**CELE_K06G5.1 (VWFA domain-containing protein) in Caenorhabditis elegans**

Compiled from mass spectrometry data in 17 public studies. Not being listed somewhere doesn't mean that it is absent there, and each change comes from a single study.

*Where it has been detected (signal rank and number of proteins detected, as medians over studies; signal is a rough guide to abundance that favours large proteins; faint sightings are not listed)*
- intestine [#260 of 2100 (1 study)]
- young adult [#760 of 4900 (3 studies, 600 to 1800)]
- whole body [#1100 of 5100 (3 studies, 530 to 1300)]
- whole organism [#1200 of 4100 (4 studies, 460 to 1400)]
- adult worm [#840 of 2100 (1 study)]
- dauer larva [#1100 of 3100 (1 study)]
- larva [#1200 of 3300 (1 study)]
- whole animal [#1500 of 4100 (2 studies, 650 to 2300)]
- gonad [#1700 of 2500 (1 study)]

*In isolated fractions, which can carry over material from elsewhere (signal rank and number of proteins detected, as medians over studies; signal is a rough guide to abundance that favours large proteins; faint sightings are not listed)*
- whole-animal lysate, soluble fraction [#290 of 4000 (1 study)]

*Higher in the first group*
- adult day 10 vs adult day 1 [single whole adult Caenorhabditis elegans worms]: 2.6x (n=10)
- adult day 10 vs adult day 5 [single whole adult Caenorhabditis elegans worms]: 4.3x (n=10)
- mobility class C vs mobility class A [single whole aged Caenorhabditis elegans worms]: 2.3x (n=10)
- UV-B (60 mJ/cm2, 6 h) vs mock treatment [whole L1 larvae of Caenorhabditis elegans (wild type N2)]: 2.3x (n=5)
- UV-B (60 mJ/cm2, 6 h) vs mock treatment [whole L1 larvae of Caenorhabditis elegans lin-52(n771) mutants]: 2x (n=5)
- ufd-3 mutant vs wild type [whole Caenorhabditis elegans worms]: 1.6x (n=3)
- added Sip1 vs no added chaperone [insoluble fraction of lysate from non-synchronized hsp-17 deletion Caenorhabditis elegans heated at 37 °C]: 6.5x (n=4)
- day 5 vs day 1 of adulthood, wild type [whole adult C. elegans worms]: 1.9x (n=4)
- day 15 vs day 1 of adulthood, wild type [whole adult C. elegans worms]: 2.2x (n=4)
- tif-1A RNAi vs control RNAi at adult day 12 [whole adult Caenorhabditis elegans worms fed E. coli HT115]: 1.6x (n=5)
- adult day 12 vs adult day 2, both control RNAi [whole adult Caenorhabditis elegans worms fed E. coli HT115]: 2.1x (n=5)
- 200 µg/mL silica nanoparticles vs water mock control [whole 4-day-old adult Caenorhabditis elegans EG1285 unc-47p::GFP GABAergic reporter worms]: 1.8x (n=6)

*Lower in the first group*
- adult day 5 vs adult day 1 [single whole adult Caenorhabditis elegans worms]: 1.6x (n=11)

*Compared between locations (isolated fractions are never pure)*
- gonad vs intestine, single-worm tissue [Caenorhabditis elegans]: 36x lower (n=6)
- gonad vs intestine, tissue pooled from five worms [Caenorhabditis elegans]: 84x lower (n=4)